Putative Small proline-rich protein 3 (APZ42_011198), Daphnia magna

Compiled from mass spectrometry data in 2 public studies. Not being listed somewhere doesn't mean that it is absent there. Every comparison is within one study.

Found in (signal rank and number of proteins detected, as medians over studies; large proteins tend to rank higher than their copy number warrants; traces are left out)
* gut	#610 of 5000 (1 study)
* whole organism	#480 of 2300 (1 study)
* whole body	#670 of 4400 (1 study)